**Mydgf Myeloid derived growth factor in Cricetulus griseus [G3HCH0]**

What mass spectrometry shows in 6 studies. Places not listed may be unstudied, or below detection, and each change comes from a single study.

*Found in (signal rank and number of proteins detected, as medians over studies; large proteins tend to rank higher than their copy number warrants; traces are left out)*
CHO cells  no. 200 of 1100 (1 study)
CHO-K1GS cells  no. 910 of 4700 (1 study)
CHO-K1 cells  no. 1400 of 4400 (3 studies, 970 to 1800)

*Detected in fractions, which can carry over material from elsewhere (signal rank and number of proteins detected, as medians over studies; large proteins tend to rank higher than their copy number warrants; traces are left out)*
CHO cells, culture medium  no. 310 of 1400 (1 study)

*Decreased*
stationary phase (168 h) vs exponential growth phase (96 h) — non-antibody-producing CHO-K1GS cells grown in shake-flask culture — 2.1x (n=4)

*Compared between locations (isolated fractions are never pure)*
small extracellular vesicles vs soluble host cell protein, late death phase — Cricetulus griseus CHO-K1 cells — quantified only in HCP late death (n=2)